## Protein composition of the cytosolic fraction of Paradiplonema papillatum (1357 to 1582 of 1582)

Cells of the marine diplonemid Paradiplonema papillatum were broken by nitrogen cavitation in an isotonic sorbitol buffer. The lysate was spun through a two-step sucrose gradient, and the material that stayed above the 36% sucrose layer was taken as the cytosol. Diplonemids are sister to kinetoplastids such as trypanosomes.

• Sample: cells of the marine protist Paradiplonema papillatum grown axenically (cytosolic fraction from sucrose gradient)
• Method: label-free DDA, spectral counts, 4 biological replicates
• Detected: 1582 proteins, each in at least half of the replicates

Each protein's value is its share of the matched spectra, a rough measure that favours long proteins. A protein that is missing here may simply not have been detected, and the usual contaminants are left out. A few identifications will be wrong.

Rank	Gene or accession	Name	Amount (ppm)
1357	DIPPA_07972.mRNA.1	ERBB-3 BINDING PROTEIN 1	65
1358	DIPPA_10783.mRNA.1		65
1359	DIPPA_31538.mRNA.2		65
1360	DIPPA_23034.mRNA.1	hypothetical protein	65
1361	DIPPA_03039.mRNA.1	hypothetical protein	65
1362	DIPPA_08159.mRNA.1	Probable serine/threonine-protein kinase ifkB	65
1363	DIPPA_12565.mRNA.1	Protein PyrBI	65
1364	DIPPA_27291.mRNA.1	hypothetical protein	65
1365	DIPPA_29967.mRNA.1	hypothetical protein TraAM80_08378 partial	65
1366	DIPPA_35003.mRNA.1	hypothetical protein conserved	65
1367	DIPPA_08215.mRNA.1	Probable small nuclear ribonucleoprotein E	65
1368	DIPPA_26474.mRNA.1	Calcium-binding protein CML19	65
1369	DIPPA_70045.mRNA.1	delta 1-pyrroline-5-carboxylate synthase	65
1370	DIPPA_26275.mRNA.1	Actin-related protein 2/3 complex subunit 5	65
1371	DIPPA_05412.mRNA.1	Leukotriene A-4 hydrolase homolog	65
1372	DIPPA_24372.mRNA.1	hypothetical protein	65
1373	DIPPA_32144.mRNA.1	Uncharacterized protein y4mH	65
1374	DIPPA_11759.mRNA.1		65
1375	DIPPA_18552.mRNA.1	hypothetical protein	65
1376	DIPPA_21432.mRNA.1	hypothetical protein	65
1377	DIPPA_10954.mRNA.1	Putative aldehyde dehydrogenase DhaS	65
1378	DIPPA_18463.mRNA.1	flagellar protein essential for flagellar pocket biogenesis	65
1379	DIPPA_24967.mRNA.1	Exportin-2	65
1380	DIPPA_04118.mRNA.1	Methylglutaconyl-CoA hydratase mitochondrial	65
1381	DIPPA_00802.mRNA.1	Viral IAP-associated factor homolog	65
1382	DIPPA_33266.mRNA.1	hypothetical protein	65
1383	DIPPA_16184.mRNA.1	hypothetical protein	65
1384	DIPPA_34581.mRNA.1	Alpha-galactosidase	65
1385	DIPPA_20823.mRNA.1	Protein CLP1 homolog	65
1386	DIPPA_20917.mRNA.1	hypothetical protein	65
1387	DIPPA_10209.mRNA.1	Ribosome biogenesis protein BRX1 homolog	44
1388	DIPPA_31567.mRNA.1	3-hydroxyisobutyryl-CoA hydrolase mitochondrial	44
1389	DIPPA_07168.mRNA.1	Sulfite reductase	44
1390	DIPPA_07238.mRNA.1		44
1391	DIPPA_08343.mRNA.1	Prolycopene isomerase chloroplastic	44
1392	DIPPA_11448.mRNA.1	DEAD-box ATP-dependent RNA helicase 5	44
1393	DIPPA_13420.mRNA.1	hypothetical protein	44
1394	DIPPA_07178.mRNA.1		44
1395	DIPPA_02461.mRNA.1	Dolichyl-diphosphooligosaccharide--protein glycosyltransferase 48 kDa subunit	44
1396	DIPPA_32051.mRNA.1	60S acidic ribosomal protein P1	44
1397	DIPPA_13281.mRNA.1	Dolichyl-diphosphooligosaccharide--protein glycosyltransferase subunit 2	44
1398	DIPPA_11841.mRNA.1	hypothetical protein GUITHDRAFT_102302	44
1399	DIPPA_23120.mRNA.1	Purine nucleoside phosphorylase	44
1400	DIPPA_09894.mRNA.1	Protein DlpA	44
1401	DIPPA_01842.mRNA.1	Probable leucine aminopeptidase MCYG_03459	44
1402	DIPPA_05148.mRNA.1	Cocaine esterase	44
1403	DIPPA_12567.mRNA.1	ATP-dependent RNA helicase Ddx1	44
1404	DIPPA_14116.mRNA.1	Thiopurine S-methyltransferase	44
1405	DIPPA_29858.mRNA.1	Phosphoglycolate phosphatase	44
1406	DIPPA_35949.mRNA.1	hypothetical protein	44
1407	DIPPA_01189.mRNA.1	Arginine deiminase	44
1408	DIPPA_33402.mRNA.1	Mitogen-activated protein kinase kinase 2	44
1409	DIPPA_13594.mRNA.1	Probable alpha-mannosidase At5g66150	44
1410	DIPPA_26729.mRNA.1		44
1411	DIPPA_17075.mRNA.1	General negative regulator of transcription subunit 4	44
1412	DIPPA_00254.mRNA.1	hypothetical protein	44
1413	DIPPA_12810.mRNA.1		44
1414	DIPPA_16519.mRNA.1	Kinesin heavy chain	44
1415	DIPPA_19241.mRNA.1	hypothetical protein DQ04_01011180	44
1416	DIPPA_08936.mRNA.1	4-methylaminobutanoate oxidase (formaldehyde-forming)	44
1417	DIPPA_21407.mRNA.1	Probable pre-mRNA-splicing factor ATP-dependent RNA helicase DEAH8	44
1418	DIPPA_23015.mRNA.1	Signal recognition particle subunit SRP72	44
1419	DIPPA_34845.mRNA.1	AP-3 complex subunit delta	44
1420	DIPPA_25788.mRNA.1	ATP-dependent RNA helicase mtr4	44
1421	DIPPA_02925.mRNA.1	EH domain-containing protein 1	44
1422	DIPPA_25544.mRNA.1	Serine/threonine-protein phosphatase 4 catalytic subunit	44
1423	DIPPA_21551.mRNA.1	Glutamate-rich WD repeat-containing protein 1	44
1424	DIPPA_33968.mRNA.1	Actin-related protein 2	44
1425	DIPPA_25070.mRNA.1	Maestro heat-like repeat-containing protein family member 1	44
1426	DIPPA_22703.mRNA.1	Transmembrane 9 superfamily member 7	44
1427	DIPPA_21588.mRNA.1	hypothetical protein	44
1428	DIPPA_04359.mRNA.1	Eukaryotic translation initiation factor 4G	44
1429	DIPPA_35426.mRNA.1		44
1430	DIPPA_23019.mRNA.1	Glutathione S-transferase 1 isoform C	44
1431	DIPPA_10720.mRNA.1		44
1432	DIPPA_03833.mRNA.1		44
1433	DIPPA_18293.mRNA.1	hypothetical protein	44
1434	DIPPA_24346.mRNA.1	Long-chain-fatty-acid--CoA ligase 2	44
1435	DIPPA_24115.mRNA.1		43
1436	DIPPA_33862.mRNA.1	Uncharacterized zinc-type alcohol dehydrogenase-like protein YphC	43
1437	DIPPA_31508.mRNA.1	hypothetical protein	43
1438	DIPPA_19919.mRNA.1	AP-2 complex subunit alpha-2	43
1439	DIPPA_23499.mRNA.1	hypothetical protein	43
1440	DIPPA_06082.mRNA.1		43
1441	DIPPA_17812.mRNA.1	Pumilio domain-containing protein C6G9.14	43
1442	DIPPA_13954.mRNA.1	Putative G3BP-like protein	43
1443	DIPPA_28167.mRNA.1	hypothetical protein	43
1444	DIPPA_10529.mRNA.1	Protein phosphatase 2C homolog 3	43
1445	DIPPA_29839.mRNA.1	Protein MATERNALLY EXPRESSED GENE 5	43
1446	DIPPA_14822.mRNA.1	Coiled-coil domain-containing protein 25 homolog	43
1447	DIPPA_12132.mRNA.1		43
1448	DIPPA_02512.mRNA.1	Probable U3 small nucleolar RNA-associated protein 13	43
1449	DIPPA_13492.mRNA.1	Peptidyl-prolyl cis-trans isomerase	43
1450	DIPPA_04344.mRNA.1	Collagen-like protein 7	43
1451	DIPPA_16631.mRNA.1	hypothetical protein	43
1452	DIPPA_14412.mRNA.1	Kinesin-like protein unc-104	43
1453	DIPPA_01566.mRNA.1	Sepiapterin reductase	43
1454	DIPPA_23556.mRNA.1	H/ACA ribonucleoprotein complex subunit 3	43
1455	DIPPA_13707.mRNA.1	Chorismate mutase 3 chloroplastic	43
1456	TR73168__c2_g1_i1__m.13282	#MITO 0 #PFAM PF13419.1 HAD_2 Haloacid dehalogenase-like hydrolase	43
1457	DIPPA_05409.mRNA.1	4-hydroxy-tetrahydrodipicolinate synthase	43
1458	DIPPA_35798.mRNA.1		43
1459	DIPPA_00963.mRNA.1	(+)-neomenthol dehydrogenase	43
1460	DIPPA_10890.mRNA.1	Hydroxylamine reductase	43
1461	DIPPA_05073.mRNA.1	Putative leucine-rich repeat-containing protein DDB_G0290503	43
1462	DIPPA_19498.mRNA.1	Probable RNA 3'-terminal phosphate cyclase	43
1463	DIPPA_23808.mRNA.1	hypothetical protein	43
1464	DIPPA_30601.mRNA.1	Transmembrane 9 superfamily member 3	43
1465	DIPPA_08245.mRNA.1	FACT complex subunit Ssrp1	43
1466	DIPPA_21312.mRNA.1	60S ribosomal protein L23a 1	43
1467	DIPPA_50158.mRNA.1		43
1468	DIPPA_10239.mRNA.1		43
1469	DIPPA_00960.mRNA.1	conserved hypothetical protein	43
1470	DIPPA_15338.mRNA.1	hypothetical protein	43
1471	DIPPA_10385.mRNA.1		43
1472	DIPPA_00069.mRNA.1		43
1473	DIPPA_00463.mRNA.1	putative kinesin	43
1474	DIPPA_28186.mRNA.1	hypothetical protein	43
1475	DIPPA_00520.mRNA.1	ATP-dependent protease ATPase subunit HslU1	43
1476	DIPPA_35490.mRNA.1		43
1477	DIPPA_12040.mRNA.1		43
1478	DIPPA_15389.mRNA.1	3-hydroxy-5-methyl-1-naphthoate 3-O-methyltransferase	43
1479	DIPPA_17047.mRNA.1	hypothetical protein TM35_000312300	43
1480	DIPPA_04398.mRNA.1		43
1481	DIPPA_15898.mRNA.1	Inosine-5'-monophosphate dehydrogenase	43
1482	DIPPA_06904.mRNA.1		43
1483	DIPPA_08961.mRNA.1	Probable phosphatase PSR2	43
1484	DIPPA_02440.mRNA.1		43
1485	DIPPA_12433.mRNA.1	Thioredoxin domain-containing protein 9 homolog	43
1486	DIPPA_08247.mRNA.1	Protein spartin	43
1487	DIPPA_10574.mRNA.1	Ubiquitin-conjugating enzyme E2 25	43
1488	DIPPA_06256.mRNA.1	UDP-glucose 4-epimerase	43
1489	DIPPA_06895.mRNA.1	SET and MYND domain-containing protein DDB_G0284059	43
1490	DIPPA_23339.mRNA.1		43
1491	TR24671__c0_g1_i1__m.2931	#MITO 0 #PFAM PF01442.13 Apolipoprotein Apolipoprotein A1/A4/E domain	43
1492	DIPPA_18566.mRNA.1	F-actin-capping protein subunit alpha	43
1493	DIPPA_32704.mRNA.1	hypothetical protein	43
1494	DIPPA_29987.mRNA.1	GTP-binding protein yptV3	43
1495	DIPPA_27101.mRNA.1	Uncharacterized serine carboxypeptidase F13S12.6	43
1496	DIPPA_09321.mRNA.1	hypothetical protein	43
1497	DIPPA_29421.mRNA.1	Probable beta-glucosidase L	43
1498	DIPPA_04502.mRNA.1	hypothetical protein conserved	43
1499	DIPPA_06463.mRNA.1	Oxysterol-binding protein 9	43
1500	DIPPA_28109.mRNA.1	hypothetical protein	43
1501	DIPPA_09000.mRNA.1	L-lactate dehydrogenase	43
1502	DIPPA_12053.mRNA.1	hypothetical protein	43
1503	DIPPA_19847.mRNA.1	Mannan endo-1 6-alpha-mannosidase DCW1	43
1504	DIPPA_11283.mRNA.1	hypothetical protein	43
1505	DIPPA_06437.mRNA.1	Ubiquitin-like modifier-activating enzyme atg7	22
1506	DIPPA_32253.mRNA.1	hypothetical protein	22
1507	DIPPA_07586.mRNA.1	hypothetical protein	22
1508	DIPPA_07325.mRNA.1	Putative mitochondrial carnitine O-acetyltransferase	22
1509	DIPPA_09828.mRNA.1		22
1510	DIPPA_03518.mRNA.1		22
1511	DIPPA_09936.mRNA.1	Protein ELC	22
1512	DIPPA_03958.mRNA.1	Transmembrane 9 superfamily member 7	22
1513	DIPPA_20994.mRNA.1	Imidazole glycerol phosphate synthase hisHF	22
1514	DIPPA_20901.mRNA.1	Probable translation initiation factor eIF-2B subunit epsilon	22
1515	DIPPA_18725.mRNA.1	DNA topoisomerase 3-beta	22
1516	DIPPA_06635.mRNA.1		22
1517	DIPPA_14327.mRNA.1	(3S)-malyl-CoA thioesterase	22
1518	DIPPA_30377.mRNA.1	hypothetical protein	22
1519	DIPPA_00264.mRNA.1	Protein SGT1 homolog A	22
1520	DIPPA_08062.mRNA.1	Probable serine/threonine-protein kinase fhkD	22
1521	DIPPA_32790.mRNA.1	hypothetical protein conserved	22
1522	DIPPA_28658.mRNA.1	hypothetical protein	22
1523	DIPPA_34570.mRNA.1	Serine/threonine-protein phosphatase BSU1	22
1524	DIPPA_25244.mRNA.1	Protein disulfide-isomerase like 2-1	22
1525	DIPPA_32003.mRNA.1		22
1526	DIPPA_25414.mRNA.1	hypothetical protein	22
1527	DIPPA_21573.mRNA.1	Glutathione S-transferase P	22
1528	DIPPA_32974.mRNA.1	Protein yop1	22
1529	DIPPA_32343.mRNA.1	ATP sulfurylase 1 chloroplastic	22
1530	DIPPA_18052.mRNA.1	FMN-dependent NADH-azoreductase	22
1531	DIPPA_14817.mRNA.1	S-methyl-5'-thioadenosine phosphorylase	22
1532	DIPPA_04346.mRNA.1	hypothetical protein	22
1533	DIPPA_30847.mRNA.1	hypothetical protein	22
1534	DIPPA_09481.mRNA.1	Myosin heavy chain kinase A	22
1535	DIPPA_18820.mRNA.2	hypothetical protein	22
1536	DIPPA_08754.mRNA.1	Histidinol-phosphate aminotransferase	22
1537	DIPPA_28312.mRNA.1	UDP-sugar pyrophosphorylase 1	22
1538	DIPPA_09270.mRNA.1		22
1539	DIPPA_02442.mRNA.1	Quinolinate synthase chloroplastic	22
1540	DIPPA_31423.mRNA.1	1-aminocyclopropane-1-carboxylate synthase 7	22
1541	DIPPA_18028.mRNA.1	Protein ABHD14A OS_Mus musculus GN_Abhd14a PE_1 SV_2	22
1542	DIPPA_29859.mRNA.1	Glutaredoxin	22
1543	DIPPA_13929.mRNA.1		22
1544	DIPPA_06249.mRNA.1	Beta-adaptin-like protein C	22
1545	DIPPA_30154.mRNA.1	Protein transport protein SEC23	22
1546	DIPPA_22940.mRNA.1	hypothetical protein	22
1547	DIPPA_31166.mRNA.1	Tryparedoxin	22
1548	DIPPA_33557.mRNA.1		22
1549	DIPPA_16627.mRNA.1	Tectonin beta-propeller repeat-containing protein	22
1550	DIPPA_26942.mRNA.1		22
1551	DIPPA_25799.mRNA.1		22
1552	DIPPA_00771.mRNA.1		22
1553	DIPPA_12744.mRNA.1	hypothetical protein	22
1554	DIPPA_33657.mRNA.1	UPF0528 protein Y75B8A.31	22
1555	DIPPA_21020.mRNA.1	Succinate dehydrogenase iron-sulfur subunit mitochondrial	22
1556	DIPPA_70187.mRNA.1	hypothetical protein	22
1557	DIPPA_13253.mRNA.1	hypothetical protein TM35_000016870	22
1558	DIPPA_08194.mRNA.1	Transportin MOS14	22
1559	DIPPA_16075.mRNA.1	Caltractin	22
1560	DIPPA_14483.mRNA.1	12 kDa FK506-binding protein	22
1561	DIPPA_14070.mRNA.1	Uncharacterized isomerase PA3578	22
1562	DIPPA_05709.mRNA.1	hypothetical protein	22
1563	DIPPA_00057.mRNA.1	Kinesin-like protein unc-104	22
1564	DIPPA_14593.mRNA.1		22
1565	DIPPA_23471.mRNA.1	Caltractin	22
1566	DIPPA_05985.mRNA.1	Ribulose-phosphate 3-epimerase cytoplasmic isoform	22
1567	DIPPA_18946.mRNA.1	hypothetical protein	22
1568	DIPPA_23906.mRNA.1	Bifunctional nitrilase/nitrile hydratase NIT4A	22
1569	DIPPA_00151.mRNA.1		22
1570	DIPPA_01900.mRNA.1	hypothetical protein DQ04_06311000 partial	22
1571	DIPPA_32341.mRNA.1	Delta-latroinsectotoxin-Lt1a	22
1572	DIPPA_21420.mRNA.1	V-type proton ATPase 16 kDa proteolipid subunit	22
1573	DIPPA_01856.mRNA.1	Aldehyde dehydrogenase family 2 member B4 mitochondrial	22
1574	DIPPA_22852.mRNA.1	glycosomal membrane protein	22
1575	DIPPA_21643.mRNA.1	hypothetical protein DQ04_00571070	22
1576	DIPPA_26911.mRNA.1	Vacuolar proton translocating ATPase 100 kDa subunit	22
1577	DIPPA_20793.mRNA.1	hypothetical protein	22
1578	DIPPA_35143.mRNA.1	Protein transport protein sec23	22
1579	DIPPA_19448.mRNA.1	Inosine triphosphate pyrophosphatase	22
1580	DIPPA_19687.mRNA.1	hypothetical protein	22
1581	DIPPA_15187.mRNA.1	Cathepsin D	22
1582	DIPPA_22534.mRNA.1	hypothetical protein	22